# Homo sapiens B2RCJ6 (cDNA, FLJ96114, highly similar to Homo sapiens bromodomain and WD repeat domain containing 2 (BRWD2), mRNA)

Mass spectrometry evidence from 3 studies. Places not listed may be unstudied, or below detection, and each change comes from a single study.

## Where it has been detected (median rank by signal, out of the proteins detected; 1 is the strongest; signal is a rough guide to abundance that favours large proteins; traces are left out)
* T24 cells	no. 2000 of 5700 (1 study)
* coronary artery smooth muscle cells	no. 2000 of 4000 (1 study)
* craniopharyngioma	no. 2600 of 5300 (1 study)